# Arabidopsis thaliana MPK3, Mitogen-activated protein kinase 3

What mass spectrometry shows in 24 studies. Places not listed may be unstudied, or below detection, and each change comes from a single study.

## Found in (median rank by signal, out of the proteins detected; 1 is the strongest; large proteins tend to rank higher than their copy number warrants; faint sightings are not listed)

* seedling; rank 1500 of 6100 (5 studies, 1400 to 3800)
* leaf; rank 1400 of 2700 (2 studies, 1200 to 1600)
* rosette; rank 1500 of 2500 (1 study)
* whole plant; rank 2500 of 4600 (5 studies, 2000 to 4000)
* leaf epidermis; rank 2200 of 3700 (1 study)
* leaf epidermis (Arabidopsis thaliana with Fusarium graminearum); rank 2200 of 3600 (1 study)
* shoot; rank 2200 of 3100 (1 study)
* root; rank 4800 of 7600 (3 studies, 2000 to 4900)
* seed; rank 5000 of 7800 (1 study)

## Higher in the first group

* pNHP1 line vs wild type — leaves of 28-day-old Arabidopsis thaliana plants — 3.1-fold (n=3)
* pNHP2 line vs wild type — leaves of 28-day-old Arabidopsis thaliana plants — 3.3-fold (n=3)
* Cvi-0 vs Col-0, imbibed seeds, monosomal fraction — seeds of Arabidopsis thaliana accession Cvi-0 vs seeds of Arabidopsis thaliana accession Col-0 — 3.7-fold (n=3)
* Cvi-0 vs Col-0, imbibed seeds, polysomal fraction — seeds of Arabidopsis thaliana accession Cvi-0 vs seeds of Arabidopsis thaliana accession Col-0 — 4.2-fold (n=3)
* snap33-1 mutant vs wild type — 12-day-old Arabidopsis thaliana seedlings — 2.8-fold (n=3)
* var1-1 mutant vs wild type, under cold stress at 12 °C — whole Arabidopsis thaliana plants — 3.5-fold (n=3)
* carbon starvation vs control with carbon — Arabidopsis thaliana Col-0 plants — 1.6-fold (n=4)
* carbon starvation vs control with carbon, in atg5 knockout — Arabidopsis thaliana plants — 2.1-fold (n=4)
* nitrogen starvation vs control with nitrogen, in atg5 knockout — Arabidopsis thaliana plants — 1.6-fold (n=4)
* carbon starvation vs control with carbon, in atg7 knockout — Arabidopsis thaliana plants — 1.6-fold (n=4); this study has 3 more such comparisons

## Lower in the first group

* 24 h white light vs 0 h (etiolated) — whole seedlings of Arabidopsis thaliana Col-0 grown 3 days in the dark — 2-fold (n=3)
* 72 h white light vs 0 h (etiolated) — whole seedlings of Arabidopsis thaliana Col-0 grown 3 days in the dark — 1.7-fold (n=3)